# Present in the outer mitochondrial membrane proteome 10 (Tc00.1047053508083.10), Trypanosoma cruzi

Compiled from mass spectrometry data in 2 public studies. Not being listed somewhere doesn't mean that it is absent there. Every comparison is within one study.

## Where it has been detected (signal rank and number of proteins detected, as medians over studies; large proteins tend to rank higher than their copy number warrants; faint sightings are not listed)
• epimastigotes; #800 of 7500 (1 study)
• cultured cells; #470 of 1900 (1 study)
• amastigotes; #1100 of 4700 (1 study)
• cultured cells; #830 of 1900 (1 study)
• trypomastigotes; #1100 of 3400 (1 study)